Pseudomonas aeruginosa PA2266 – Probable cytochrome c

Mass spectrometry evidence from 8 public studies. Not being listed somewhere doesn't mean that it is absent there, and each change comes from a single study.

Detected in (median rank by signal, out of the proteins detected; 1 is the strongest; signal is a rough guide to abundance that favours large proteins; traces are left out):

  cultured cells (Pseudomonas aeruginosa with Pseudomonas phage phiKZ)	#1500 of 3300 (1 study)
  cultured cells	#1500 of 3300 (5 studies, 820 to 2100)

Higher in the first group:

  oxaborole-resistant mutant 10 vs wild type — Pseudomonas aeruginosa cultured in LB medium to early stationary phase — 2.3-fold (n=4)
  oxaborole-resistant mutant 11 vs wild type — Pseudomonas aeruginosa cultured in LB medium to early stationary phase — 2.7-fold (n=4)

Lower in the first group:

  carbenicillin (4 h) vs untreated 4 h control — Pseudomonas aeruginosa clinical isolate LESlike1 grown in cation-adjusted Mueller-Hinton broth — 7.2-fold (n=4)
  10 µM D3 vs DMSO — Pseudomonas aeruginosa PAO1 cells — 1.5-fold (n=4)

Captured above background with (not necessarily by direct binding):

  heme probe IW02 vs DMSO — probe-labelled, biotin-enriched proteins from Pseudomonas aeruginosa PAO1 cells — 29-fold (n=4)
  heme probe IW28 vs DMSO — probe-labelled, biotin-enriched proteins from Pseudomonas aeruginosa PAO1 cells — 30-fold (n=4)
  DXPS-ABP 1 adduct pull-down vs biotin control — pull-downs from Pseudomonas aeruginosa PAO1 lysate with immobilized DXPS-ABP 1 adducts — 2-fold (n=3, technical repeats)